== Sus scrofa Beta-1,4-galactosyltransferase 4 (B4GALT4) ==

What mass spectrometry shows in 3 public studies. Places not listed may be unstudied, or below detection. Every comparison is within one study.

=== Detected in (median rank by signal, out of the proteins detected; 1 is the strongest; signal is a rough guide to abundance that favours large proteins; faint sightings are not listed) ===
  anterior pituitary cells	rank 2400 of 6400 (1 study)
  distal colon	rank 1700 of 3200 (1 study)

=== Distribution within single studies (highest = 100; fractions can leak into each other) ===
  distal colon 100, proximal colon 73, jejunum 34

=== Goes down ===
  backfat of Ningxiang barrow pigs; 240 days vs 60 days of age: 1.6× (n=3)
  backfat of Ningxiang barrow pigs; 360 days vs 60 days of age: 1.6× (n=3)

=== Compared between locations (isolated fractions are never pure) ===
  gastrointestinal mucus of adult pig; jejunum vs proximal colon: 2× lower (n=3)